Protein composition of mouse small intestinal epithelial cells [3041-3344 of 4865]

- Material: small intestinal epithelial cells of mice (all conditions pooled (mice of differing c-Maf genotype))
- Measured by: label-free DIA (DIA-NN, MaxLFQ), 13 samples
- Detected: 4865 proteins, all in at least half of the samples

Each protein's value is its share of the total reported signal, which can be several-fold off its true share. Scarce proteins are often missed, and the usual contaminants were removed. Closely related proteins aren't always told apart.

| Rank | Gene name | Name | Share (ppm) | Found in |
| --- | --- | --- | --- | --- |
| 3041 | Setd3 | Actin-histidine N-methyltransferase | 28 | 13/13 |
| 3042 | Fam241a | Uncharacterized protein FAM241A | 28 | 13/13 |
| 3043 | Csrp2 | Cysteine and glycine-rich protein 2 | 28 | 13/13 |
| 3044 | Cracd | Capping protein-inhibiting regulator of actin dynamics | 28 | 13/13 |
| 3045 | Sltm | SAFB-like transcription modulator | 28 | 13/13 |
| 3046 | A1cf | APOBEC1 complementation factor | 28 | 13/13 |
| 3047 | Pak4 | Serine/threonine-protein kinase PAK 4 | 28 | 13/13 |
| 3048 | Tbc1d15 | TBC1 domain family member 15 | 28 | 13/13 |
| 3049 | Tmtc3 | Protein O-mannosyl-transferase TMTC3 | 28 | 13/13 |
| 3050 | Cdk2 | Cyclin-dependent kinase 2 | 28 | 12/13 |
| 3051 | Sdf4 | 45 kDa calcium-binding protein | 28 | 13/13 |
| 3052 | Slc10a2 | Ileal sodium/bile acid cotransporter | 28 | 13/13 |
| 3053 | Rbm28 | RNA-binding protein 28 | 28 | 13/13 |
| 3054 | Trip12 | E3 ubiquitin-protein ligase TRIP12 | 28 | 13/13 |
| 3055 | Epb41 | Protein 4.1 | 28 | 13/13 |
| 3056 | Znf592 | Zinc finger protein 592 | 28 | 13/13 |
| 3057 | Serpina1a/Serpina1c | Alpha-1-antitrypsin 1-1 | 28 | 12/13 |
| 3058 | Wbp11 | WW domain-binding protein 11 | 28 | 13/13 |
| 3059 | Rab11fip1 | Rab11 family-interacting protein 1 | 28 | 13/13 |
| 3060 | Ddah1 | N(G),N(G)-dimethylarginine dimethylaminohydrolase 1 | 28 | 13/13 |
| 3061 | Slc25a36 | Solute carrier family 25 member 36 | 27 | 12/13 |
| 3062 | Nedd4 | E3 ubiquitin-protein ligase NEDD4 | 27 | 13/13 |
| 3063 | Lmf2 | Lipase maturation factor 2 | 27 | 12/13 |
| 3064 | Chid1 | Chitinase domain-containing protein 1 | 27 | 13/13 |
| 3065 | Hdhd5 | Haloacid dehalogenase-like hydrolase domain-containing 5 | 27 | 13/13 |
| 3066 | Pals2 | Protein PALS2 | 27 | 13/13 |
| 3067 | Cpsf1 | Cleavage and polyadenylation specificity factor subunit 1 | 27 | 13/13 |
| 3068 | Cdx2 | Homeobox protein CDX-2 | 27 | 13/13 |
| 3069 | Cerk | Ceramide kinase | 27 | 13/13 |
| 3070 | Pcbd2 | Pterin-4-alpha-carbinolamine dehydratase 2 | 27 | 13/13 |
| 3071 | Slc35e1 | Solute carrier family 35 member E1 | 27 | 13/13 |
| 3072 | Wasl | Actin nucleation-promoting factor WASL | 27 | 13/13 |
| 3073 | Prkg2 | cGMP-dependent protein kinase 2 | 27 | 13/13 |
| 3074 | Plrg1 | Pleiotropic regulator 1 | 27 | 13/13 |
| 3075 | Ndufb1 | NADH dehydrogenase [ubiquinone] 1 beta subcomplex subunit 1 | 27 | 13/13 |
| 3076 | Maip1 | m-AAA protease-interacting protein 1, mitochondrial | 27 | 13/13 |
| 3077 | Bysl | Bystin | 27 | 13/13 |
| 3078 | Thnsl2 | Threonine synthase-like 2 | 27 | 11/13 |
| 3079 | Pts | 6-pyruvoyl tetrahydrobiopterin synthase | 27 | 13/13 |
| 3080 | Pdia2 | Protein disulfide-isomerase A2 | 27 | 13/13 |
| 3081 | Tbl1xr1 | F-box-like/WD repeat-containing protein TBL1XR1 | 27 | 13/13 |
| 3082 | Pcyox1l | Prenylcysteine oxidase 1-like | 27 | 13/13 |
| 3083 | Aarsd1 | Alanyl-tRNA editing protein Aarsd1 | 27 | 13/13 |
| 3084 | Bcl2l14 | Apoptosis facilitator Bcl-2-like protein 14 | 27 | 13/13 |
| 3085 | Eral1 | GTPase Era, mitochondrial | 27 | 13/13 |
| 3086 | Fam83h | Protein FAM83H | 27 | 13/13 |
| 3087 | Vtn | Vitronectin | 27 | 13/13 |
| 3088 | Akr1c12 | Aldo-keto reductase a | 27 | 12/13 |
| 3089 | Arl2 | ADP-ribosylation factor-like protein 2 | 27 | 10/13 |
| 3090 | Pex6 | Peroxisomal ATPase PEX6 | 27 | 13/13 |
| 3091 | Fmr1 | Fragile X messenger ribonucleoprotein 1 | 27 | 13/13 |
| 3092 | Fdft1 | Squalene synthase | 27 | 13/13 |
| 3093 | Rab43 | Ras-related protein Rab-43 | 27 | 13/13 |
| 3094 | Tut7 | Terminal uridylyltransferase 7 | 27 | 13/13 |
| 3095 | Edem3 | ER degradation-enhancing alpha-mannosidase-like protein 3 | 27 | 13/13 |
| 3096 | Inpp5a | Inositol polyphosphate-5-phosphatase A | 27 | 13/13 |
| 3097 | Ccdc25 | Coiled-coil domain-containing protein 25 | 26 | 13/13 |
| 3098 | Rab33b | Ras-related protein Rab-33B | 26 | 13/13 |
| 3099 | Cyp4f13 | Cytochrome P450 CYP4F13 | 26 | 12/13 |
| 3100 | Igkv6-13 | Immunoglobulin kappa variable 6-13 | 26 | 13/13 |
| 3101 | Tmem63a | Mechanosensitive cation channel TMEM63A | 26 | 13/13 |
| 3102 | Sft2d2 | Vesicle transport protein SFT2B | 26 | 13/13 |
| 3103 | Smad2 | Mothers against decapentaplegic homolog 2 | 26 | 11/13 |
| 3104 | Bcl2l1 | Bcl-2-like protein 1 | 26 | 13/13 |
| 3105 | H6pd | GDH/6PGL endoplasmic bifunctional protein | 26 | 13/13 |
| 3106 | Trappc1 | Trafficking protein particle complex subunit 1 | 26 | 13/13 |
| 3107 | Mob2 | MOB kinase activator 2 | 26 | 12/13 |
| 3108 | Tm7sf2 | Delta(14)-sterol reductase TM7SF2 | 26 | 13/13 |
| 3109 | Pdzd8 | PDZ domain-containing protein 8 | 26 | 12/13 |
| 3110 | Psmb5 | Proteasome subunit beta type-5 | 26 | 13/13 |
| 3111 | Ppp1r14d | Protein phosphatase 1 regulatory subunit 14D | 26 | 13/13 |
| 3112 | Ppm1g | Protein phosphatase 1G | 26 | 13/13 |
| 3113 | Eif2b4 | Translation initiation factor eIF2B subunit delta | 26 | 13/13 |
| 3114 | Dnase1 | Deoxyribonuclease-1 | 26 | 12/13 |
| 3115 | Supt6h | Transcription elongation factor SPT6 | 26 | 13/13 |
| 3116 | Cops7a | COP9 signalosome complex subunit 7a | 26 | 13/13 |
| 3117 | Fam98a | Protein FAM98A | 26 | 13/13 |
| 3118 | Trmt10c | tRNA methyltransferase 10 homolog C | 26 | 13/13 |
| 3119 | Cdc73 | Parafibromin | 26 | 13/13 |
| 3120 | Gimd1 | GTPase IMAP family member GIMD1 | 26 | 9/13 |
| 3121 | Mcm3ap | Germinal-center associated nuclear protein | 26 | 13/13 |
| 3122 | Cog4 | Conserved oligomeric Golgi complex subunit 4 | 26 | 13/13 |
| 3123 | Ubr4 | E3 ubiquitin-protein ligase UBR4 | 26 | 13/13 |
| 3124 | Ap3d1 | AP-3 complex subunit delta-1 | 26 | 13/13 |
| 3125 | Cdv3 | Protein CDV3 | 26 | 13/13 |
| 3126 | Abhd16a | Phosphatidylserine lipase ABHD16A | 26 | 13/13 |
| 3127 | Prr15 | Proline-rich protein 15 | 26 | 10/13 |
| 3128 | Fcgrt | IgG receptor FcRn large subunit p51 | 26 | 10/13 |
| 3129 | Ca13 | Carbonic anhydrase 13 | 26 | 11/13 |
| 3130 | Fabp5 | Fatty acid-binding protein 5 | 26 | 13/13 |
| 3131 | Fxr1 | RNA-binding protein FXR1 | 26 | 13/13 |
| 3132 | Dnmt3a | DNA (cytosine-5)-methyltransferase 3A | 26 | 13/13 |
| 3133 | Trappc5 | Trafficking protein particle complex subunit 5 | 26 | 13/13 |
| 3134 | Crb3 | Protein crumbs homolog 3 | 26 | 13/13 |
| 3135 | Ube3a | Ubiquitin-protein ligase E3A | 26 | 13/13 |
| 3136 | Ccs | Copper chaperone for superoxide dismutase | 26 | 10/13 |
| 3137 | Ddc | Aromatic-L-amino-acid decarboxylase | 26 | 13/13 |
| 3138 | Cideb | Lipid transferase CIDEB | 26 | 13/13 |
| 3139 | Slc26a3 | Chloride anion exchanger | 26 | 11/13 |
| 3140 | Thy1 | Thy-1 membrane glycoprotein | 26 | 13/13 |
| 3141 | Rtf1 | RNA polymerase-associated protein RTF1 homolog | 25 | 13/13 |
| 3142 | Hmgn1 | Non-histone chromosomal protein HMG-14 | 25 | 13/13 |
| 3143 | Gstt3 | Glutathione S-transferase theta-3 | 25 | 13/13 |
| 3144 | Ubxn1 | UBX domain-containing protein 1 | 25 | 13/13 |
| 3145 | Utp4 | U3 small nucleolar RNA-associated protein 4 homolog | 25 | 13/13 |
| 3146 | Lsm12 | Protein LSM12 | 25 | 13/13 |
| 3147 | Iyd | Iodotyrosine deiodinase 1 | 25 | 12/13 |
| 3148 | Mepce | 7SK snRNA methylphosphate capping enzyme | 25 | 13/13 |
| 3149 | Reep4 | Receptor expression-enhancing protein 4 | 25 | 13/13 |
| 3150 | Dnajb14 | DnaJ homolog subfamily B member 14 | 25 | 13/13 |
| 3151 | Tia1/Tial1 | Cytotoxic granule associated RNA binding protein TIA1 | 25 | 13/13 |
| 3152 | Prom1 | Prominin-1 | 25 | 11/13 |
| 3153 | Bcas2 | Pre-mRNA-splicing factor SPF27 | 25 | 12/13 |
| 3154 | Gga1 | ADP-ribosylation factor-binding protein GGA1 | 25 | 13/13 |
| 3155 | Hgsnat | Heparan-alpha-glucosaminide N-acetyltransferase | 25 | 13/13 |
| 3156 | Bag1 | BAG family molecular chaperone regulator 1 | 25 | 13/13 |
| 3157 | Impa2 | Inositol monophosphatase 2 | 25 | 13/13 |
| 3158 | Gapvd1 | GTPase-activating protein and VPS9 domain-containing protein 1 | 25 | 13/13 |
| 3159 | Gmfb | Glia maturation factor beta | 25 | 12/13 |
| 3160 | Srp14 | Signal recognition particle 14 kDa protein | 25 | 13/13 |
| 3161 | Rbks | Ribokinase | 25 | 11/13 |
| 3162 | Wfs1 | Wolframin | 25 | 13/13 |
| 3163 | Pafah1b2 | Platelet-activating factor acetylhydrolase IB subunit alpha2 | 25 | 13/13 |
| 3164 | Atp7a | Copper-transporting ATPase 1 | 25 | 13/13 |
| 3165 | Nfyc | Nuclear transcription factor Y subunit gamma | 25 | 13/13 |
| 3166 | Ppan | Suppressor of SWI4 1 homolog | 25 | 13/13 |
| 3167 | Sdcbp | Syntenin-1 | 25 | 11/13 |
| 3168 | Dag1 | Dystroglycan 1 | 25 | 13/13 |
| 3169 | Ube2j2 | Ubiquitin-conjugating enzyme E2 J2 | 25 | 11/13 |
| 3170 | Timm29 | Mitochondrial import inner membrane translocase subunit Tim29 | 25 | 13/13 |
| 3171 | Pkp1 | Plakophilin-1 | 25 | 13/13 |
| 3172 | Tyk2 | Non-receptor tyrosine-protein kinase TYK2 | 25 | 12/13 |
| 3173 | Mrpl57 | Large ribosomal subunit protein mL63 | 25 | 13/13 |
| 3174 | Carnmt1 | Carnosine N-methyltransferase | 25 | 13/13 |
| 3175 | Cux1 | Homeobox protein cut-like 1 | 25 | 13/13 |
| 3176 | Acaca | Acetyl-CoA carboxylase 1 | 25 | 13/13 |
| 3177 | Prrc1 | Protein PRRC1 | 25 | 13/13 |
| 3178 | Ube2z | Ubiquitin-conjugating enzyme E2 Z | 25 | 13/13 |
| 3179 | Tsr1 | Pre-rRNA-processing protein TSR1 homolog | 25 | 13/13 |
| 3180 | Cul3 | Cullin-3 | 25 | 13/13 |
| 3181 | Tmem9b | Transmembrane protein 9B | 25 | 13/13 |
| 3182 | Ppp6r3 | Serine/threonine-protein phosphatase 6 regulatory subunit 3 | 25 | 12/13 |
| 3183 | Myo1b | Unconventional myosin-Ib | 25 | 13/13 |
| 3184 | Slc25a51 | Mitochondrial nicotinamide adenine dinucleotide transporter SLC25A51 | 25 | 13/13 |
| 3185 | Fars2 | Phenylalanine--tRNA ligase, mitochondrial | 25 | 13/13 |
| 3186 | Gatad2a | Transcriptional repressor p66 alpha | 24 | 13/13 |
| 3187 | Hpcal1 | Hippocalcin-like protein 1 | 24 | 10/13 |
| 3188 | Hdgfl2 | Hepatoma-derived growth factor-related protein 2 | 24 | 13/13 |
| 3189 | Mmab | Corrinoid adenosyltransferase MMAB | 24 | 12/13 |
| 3190 | Cfdp1 | Craniofacial development protein 1 | 24 | 13/13 |
| 3191 | Mrpl12 | Large ribosomal subunit protein bL12m | 24 | 13/13 |
| 3192 | Fhl2 | Four and a half LIM domains protein 2 | 24 | 13/13 |
| 3193 | Trip11 | Thyroid hormone receptor interactor 11 | 24 | 13/13 |
| 3194 | Tmem30a | Cell cycle control protein 50A | 24 | 13/13 |
| 3195 | Kif2a | Kinesin-like protein KIF2A | 24 | 13/13 |
| 3196 | Pard6b | Partitioning defective 6 homolog beta | 24 | 13/13 |
| 3197 | Ldb3 | LIM domain-binding protein 3 | 24 | 13/13 |
| 3198 | Cyp27a1 | Sterol 26-hydroxylase, mitochondrial | 24 | 13/13 |
| 3199 | Pdk2 | [Pyruvate dehydrogenase (acetyl-transferring)] kinase isozyme 2, mitochondrial | 24 | 13/13 |
| 3200 | Eef1e1 | Eukaryotic translation elongation factor 1 epsilon-1 | 24 | 13/13 |
| 3201 | Arfip2 | Arfaptin-2 | 24 | 13/13 |
| 3202 | Ctnnbl1 | Beta-catenin-like protein 1 | 24 | 13/13 |
| 3203 | Nhsl3 | NHS-like protein 3 | 24 | 13/13 |
| 3204 | Eps15 | Epidermal growth factor receptor substrate 15 | 24 | 13/13 |
| 3205 | Fzd5 | Frizzled-5 | 24 | 13/13 |
| 3206 | Vac14 | Protein VAC14 homolog | 24 | 13/13 |
| 3207 | Thoc5 | THO complex subunit 5 homolog | 24 | 13/13 |
| 3208 | Tpm4 | Tropomyosin alpha-4 chain | 24 | 13/13 |
| 3209 | Prps1l1 | Ribose-phosphate diphosphokinase | 24 | 13/13 |
| 3210 | Tmx4 | Thioredoxin-related transmembrane protein 4 | 24 | 13/13 |
| 3211 | Tmem177 | Transmembrane protein 177 | 24 | 13/13 |
| 3212 | Pom121 | Nuclear envelope pore membrane protein POM 121 | 24 | 13/13 |
| 3213 | Fahd2a | Oxaloacetate tautomerase Fahd2a, mitochondrial | 24 | 12/13 |
| 3214 | Pdcd11 | Protein RRP5 homolog | 24 | 13/13 |
| 3215 | Itprid2 | Protein ITPRID2 | 24 | 13/13 |
| 3216 | Hspbp1 | Hsp70-binding protein 1 | 24 | 13/13 |
| 3217 | Hmbs | Porphobilinogen deaminase | 24 | 13/13 |
| 3218 | Mad1l1 | Mitotic spindle assembly checkpoint protein MAD1 | 24 | 13/13 |
| 3219 | Niban2 | Protein Niban 2 | 24 | 13/13 |
| 3220 | Mta3 | Metastasis-associated protein MTA3 | 24 | 13/13 |
| 3221 | Fmc1 | Protein FMC1 homolog | 24 | 12/13 |
| 3222 | Nemf | Ribosome quality control complex subunit NEMF | 24 | 13/13 |
| 3223 | Rnf128 | E3 ubiquitin-protein ligase RNF128 | 24 | 13/13 |
| 3224 | Pnkp | Bifunctional polynucleotide phosphatase/kinase | 24 | 13/13 |
| 3225 | Ogt | UDP-N-acetylglucosamine--peptide N-acetylglucosaminyltransferase 110 kDa subunit | 24 | 13/13 |
| 3226 | Arfgap3 | ADP-ribosylation factor GTPase-activating protein 3 | 24 | 13/13 |
| 3227 | Itgav | Integrin alpha-V | 24 | 13/13 |
| 3228 | Ptprf | Receptor-type tyrosine-protein phosphatase F | 24 | 13/13 |
| 3229 | Cdc40 | Pre-mRNA-processing factor 17 | 24 | 13/13 |
| 3230 | Itgb7 | Integrin beta-7 | 24 | 13/13 |
| 3231 | Gcnt3 | Beta-1,3-galactosyl-O-glycosyl-glycoprotein beta-1,6-N-acetylglucosaminyltransferase 3 | 24 | 13/13 |
| 3232 | Iah1 | Isoamyl acetate-hydrolyzing esterase 1 homolog | 24 | 11/13 |
| 3233 | Nudt4 | Diphosphoinositol polyphosphate phosphohydrolase 2 | 24 | 12/13 |
| 3234 | Ube4a | Ubiquitin conjugation factor E4 A | 24 | 13/13 |
| 3235 | Dop1b | Protein DOP1B | 24 | 12/13 |
| 3236 | Gatb | Glutamyl-tRNA(Gln) amidotransferase subunit B, mitochondrial | 24 | 13/13 |
| 3237 | Arhgef7 | Rho guanine nucleotide exchange factor 7 | 24 | 13/13 |
| 3238 | Smap2 | Stromal membrane-associated protein 2 | 24 | 12/13 |
| 3239 | Ssh3 | Protein phosphatase Slingshot homolog 3 | 23 | 12/13 |
| 3240 | Gatad2b | Transcriptional repressor p66-beta | 23 | 13/13 |
| 3241 | Lratd2 | LRAT domain-containing 1 | 23 | 13/13 |
| 3242 | Ppih | Peptidyl-prolyl cis-trans isomerase H | 23 | 13/13 |
| 3243 | Itgb6 | Integrin beta-6 | 23 | 13/13 |
| 3244 | Ctdnep1 | CTD nuclear envelope phosphatase 1 | 23 | 13/13 |
| 3245 | Nudt3 | Diphosphoinositol polyphosphate phosphohydrolase 1 | 23 | 11/13 |
| 3246 | Ptpn11 | Tyrosine-protein phosphatase non-receptor type 11 | 23 | 13/13 |
| 3247 | Ccdc124 | Coiled-coil domain-containing protein 124 | 23 | 13/13 |
| 3248 | Atg3 | Ubiquitin-like-conjugating enzyme ATG3 | 23 | 13/13 |
| 3249 | Hmgcs2 | Hydroxymethylglutaryl-CoA synthase, mitochondrial | 23 | 9/13 |
| 3250 | Agpat5 | 1-acyl-sn-glycerol-3-phosphate acyltransferase epsilon | 23 | 13/13 |
| 3251 | Nedd4l | E3 ubiquitin-protein ligase NEDD4-like | 23 | 13/13 |
| 3252 | Igkv12-44 | Immunoglobulin kappa variable 12-44 | 23 | 13/13 |
| 3253 | Hook1 | Protein Hook homolog 1 | 23 | 13/13 |
| 3254 | Chga | Chromogranin-A | 23 | 13/13 |
| 3255 | Dock7 | Dedicator of cytokinesis protein 7 | 23 | 13/13 |
| 3256 | Snx7 | Sorting nexin-7 | 23 | 13/13 |
| 3257 | Crnkl1 | Crooked neck-like protein 1 | 23 | 13/13 |
| 3258 | Exosc5 | Exosome complex component RRP46 | 23 | 10/13 |
| 3259 | Prpf31 | U4/U6 small nuclear ribonucleoprotein Prp31 | 23 | 13/13 |
| 3260 | Dnm1 | Dynamin-1 | 23 | 13/13 |
| 3261 | Bspry | B box and SPRY domain-containing protein | 23 | 13/13 |
| 3262 | Naa50 | N-alpha-acetyltransferase 50 | 23 | 13/13 |
| 3263 | Uhrf1 | E3 ubiquitin-protein ligase UHRF1 | 23 | 13/13 |
| 3264 | Csrp1 | Cysteine and glycine-rich protein 1 | 23 | 13/13 |
| 3265 | Tspan31 | Tetraspanin-31 | 23 | 13/13 |
| 3266 | Klk1 | Kallikrein-1 | 23 | 13/13 |
| 3267 | Wls | Protein wntless homolog | 23 | 13/13 |
| 3268 | Txnl4a | Thioredoxin-like protein 4A | 23 | 11/13 |
| 3269 | Exoc4 | Exocyst complex component 4 | 23 | 13/13 |
| 3270 | Carmil1 | F-actin-uncapping protein LRRC16A | 23 | 13/13 |
| 3271 | Atp6v1d | V-type proton ATPase subunit D | 23 | 13/13 |
| 3272 | Eed | Polycomb protein EED | 23 | 13/13 |
| 3273 | Bad | Bcl2-associated agonist of cell death | 23 | 13/13 |
| 3274 | A2m | Alpha-2-macroglobulin-P | 23 | 12/13 |
| 3275 | Nat8f5 | Probable N-acetyltransferase family 8 member 5 | 23 | 10/13 |
| 3276 | Zmynd11 | Zinc finger MYND domain-containing protein 11 | 23 | 12/13 |
| 3277 | Crls1 | Cardiolipin synthase (CMP-forming) | 23 | 13/13 |
| 3278 | Grwd1 | Glutamate-rich WD repeat-containing protein 1 | 23 | 13/13 |
| 3279 | Pbdc1 | Protein PBDC1 | 23 | 12/13 |
| 3280 | Tasor | Protein TASOR | 23 | 13/13 |
| 3281 | Wdr18 | WD repeat-containing protein 18 | 23 | 13/13 |
| 3282 | Tmem223 | Transmembrane protein 223 | 23 | 13/13 |
| 3283 | Utp6 | U3 small nucleolar RNA-associated protein 6 homolog | 23 | 13/13 |
| 3284 | Pi4k2a | Phosphatidylinositol 4-kinase type 2-alpha | 23 | 13/13 |
| 3285 | Gstm5 | Glutathione S-transferase Mu 5 | 23 | 11/13 |
| 3286 | Vars2 | Valine--tRNA ligase, mitochondrial | 23 | 12/13 |
| 3287 | Czib | CXXC motif containing zinc binding protein | 23 | 13/13 |
| 3288 | Brd4 | Bromodomain-containing protein 4 | 23 | 13/13 |
| 3289 | Necap2 | Adaptin ear-binding coat-associated protein 2 | 22 | 12/13 |
| 3290 | Mdn1 | Midasin | 22 | 13/13 |
| 3291 | Rnf121 | E3 ubiquitin ligase Rnf121 | 22 | 13/13 |
| 3292 | Heatr5b | HEAT repeat-containing protein 5B | 22 | 12/13 |
| 3293 | Cpsf2 | Cleavage and polyadenylation specificity factor subunit 2 | 22 | 13/13 |
| 3294 | Pold2 | DNA polymerase delta subunit 2 | 22 | 13/13 |
| 3295 | Mtm1 | Myotubularin | 22 | 13/13 |
| 3296 | C2cd5 | C2 domain-containing protein 5 | 22 | 13/13 |
| 3297 | Fads2 | Acyl-CoA 6-desaturase | 22 | 13/13 |
| 3298 | Specc1 | Cytospin-B | 22 | 13/13 |
| 3299 | Nudcd2 | NudC domain-containing protein 2 | 22 | 13/13 |
| 3300 | Sh3glb1 | Endophilin-B1 | 22 | 13/13 |
| 3301 | Ptdss2 | Phosphatidylserine synthase 2 | 22 | 13/13 |
| 3302 | Nudcd3 | NudC domain-containing protein 3 | 22 | 13/13 |
| 3303 | Sphk2 | Sphingosine kinase 2 | 22 | 13/13 |
| 3304 | Ythdf1/Ythdf3 | YTH domain-containing family protein 1 | 22 | 13/13 |
| 3305 | Ap1ar | AP1AR | 22 | 13/13 |
| 3306 | Rab3gap2 | Rab3 GTPase-activating protein non-catalytic subunit | 22 | 13/13 |
| 3307 | Tm7sf3 | Transmembrane 7 superfamily member 3 | 22 | 13/13 |
| 3308 | Cars2 | Probable cysteine--tRNA ligase, mitochondrial | 22 | 12/13 |
| 3309 | Tapt1 | Transmembrane anterior posterior transformation protein 1 | 22 | 13/13 |
| 3310 | Tcaf2 | TRPM8 channel-associated factor 2 | 22 | 11/13 |
| 3311 | Tmc4 | Voltage-gated chloride channel TMC4 | 22 | 13/13 |
| 3312 | Amn | Protein amnionless | 22 | 13/13 |
| 3313 | Abhd4 | (Lyso)-N-acylphosphatidylethanolamine lipase | 22 | 12/13 |
| 3314 | Usp16 | Ubiquitin carboxyl-terminal hydrolase 16 | 22 | 13/13 |
| 3315 | Ephx1 | Epoxide hydrolase 1 | 22 | 13/13 |
| 3316 | Tax1bp1 | Tax1-binding protein 1 homolog | 22 | 13/13 |
| 3317 | Tgoln1 | Trans-Golgi network integral membrane protein 1 | 22 | 13/13 |
| 3318 | Aspa | Aspartoacylase | 22 | 13/13 |
| 3319 | Stim2 | Stromal interaction molecule 2 | 22 | 13/13 |
| 3320 | Ddx41 | Probable ATP-dependent RNA helicase DDX41 | 22 | 13/13 |
| 3321 | Kctd12 | BTB/POZ domain-containing protein KCTD12 | 22 | 13/13 |
| 3322 | Nudt14 | Uridine diphosphate glucose pyrophosphatase NUDT14 | 22 | 11/13 |
| 3323 | Znf207 | BUB3-interacting and GLEBS motif-containing protein ZNF207 | 22 | 13/13 |
| 3324 | Rac2 | Ras-related C3 botulinum toxin substrate 2 | 22 | 13/13 |
| 3325 | Xpo4 | Exportin-4 | 22 | 13/13 |
| 3326 | Cfl2 | Cofilin-2 | 22 | 13/13 |
| 3327 | Ormdl2 | ORM1-like protein 2 | 22 | 13/13 |
| 3328 | Tlr3 | Toll-like receptor 3 | 22 | 13/13 |
| 3329 | Plg | Plasminogen | 22 | 13/13 |
| 3330 | Aldh1l2 | Mitochondrial 10-formyltetrahydrofolate dehydrogenase | 22 | 13/13 |
| 3331 | Eif2b3 | Eukaryotic translation initiation factor 2B, subunit 3 | 22 | 13/13 |
| 3332 | Aamdc | Mth938 domain-containing protein | 22 | 13/13 |
| 3333 | Nudt16 | U8 snoRNA-decapping enzyme | 22 | 12/13 |
| 3334 | Strbp | Spermatid perinuclear RNA-binding protein | 22 | 13/13 |
| 3335 | Skic3 | Superkiller complex protein 3 | 22 | 13/13 |
| 3336 | Ubac2 | Ubiquitin-associated domain-containing protein 2 | 22 | 13/13 |
| 3337 | Slc33a1 | Acetyl-coenzyme A transporter 1 | 22 | 13/13 |
| 3338 | Denr | Density-regulated protein | 21 | 13/13 |
| 3339 | Umps | Uridine 5'-monophosphate synthase | 21 | 13/13 |
| 3340 | Cdk7 | Cyclin-dependent kinase 7 | 21 | 13/13 |
| 3341 | H2-Q2 | Histocompatibility 2, Q region locus 2 | 21 | 13/13 |
| 3342 | Arhgap17 | Rho GTPase-activating protein 17 | 21 | 13/13 |
| 3343 | Nop14 | Nucleolar protein 14 | 21 | 12/13 |
| 3344 | Tmem41b | Transmembrane protein 41B | 21 | 13/13 |